## Quinoprotein alcohol dehydrogenase PedH (pedH), Pseudomonas putida

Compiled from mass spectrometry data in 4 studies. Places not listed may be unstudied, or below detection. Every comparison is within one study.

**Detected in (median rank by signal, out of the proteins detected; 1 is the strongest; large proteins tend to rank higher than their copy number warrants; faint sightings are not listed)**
- cultured cells | #990 of 2000 (3 studies, 430 to 1400)

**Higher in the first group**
- 1 g/L isoprenol vs glucose [Pseudomonas putida KT2440 wild-type cells carrying plasmid pTE518]: quantified only in 1 g/L isoprenol (n=2)
- 2 g/L isoprenol vs glucose [Pseudomonas putida KT2440 wild-type cells carrying plasmid pTE518]: quantified only in 2 g/L isoprenol (n=2)
- 1 g/L isoprenol vs no isoprenol [Pseudomonas putida KT2440 carrying an empty vector]: quantified only in 1 g/L isoprenol (n=4)

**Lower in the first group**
- isoprenol vs no isoprenol [Pseudomonas putida KT2440 strain HGL0496 cultured in M9 glucose medium]: 10× (n=3)
- isoprenol vs no isoprenol [Pseudomonas putida KT2440 strain HGL0500 cultured in M9 glucose medium]: 9.8× (n=3)
- isoprenol vs no isoprenol [Pseudomonas putida KT2440 strain HGL0638 cultured in M9 glucose medium]: 7.9× (n=3)
- isoprenol vs no isoprenol [Pseudomonas putida KT2440 strain HGL0640 cultured in M9 glucose medium]: 4.9× (n=3)
- acetate vs glucose as sole carbon source [rhamnolipid-producing Pseudomonas putida JAG1 (KT2440 derivative) cells grown in M9 mineral medium]: 24× (n=5)